# taok3a (Serine/threonine-protein kinase TAO3), Danio rerio

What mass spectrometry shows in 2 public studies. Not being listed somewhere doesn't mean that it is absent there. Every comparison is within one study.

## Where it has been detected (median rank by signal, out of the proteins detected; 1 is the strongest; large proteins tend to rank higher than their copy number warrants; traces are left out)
PAC2 cells; rank 1900 of 6400 (1 study)
embryo; rank 2600 of 3800 (1 study)

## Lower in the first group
day 28 (late stationary phase) vs day 4 (early exponential phase), in zebrafish PAC2 embryonic cell line cultured cells: 1.7-fold (n=3)
day 18 (early stationary phase) vs day 7 (mid-exponential phase), in zebrafish PAC2 embryonic cell line cultured cells: 1.7-fold (n=3)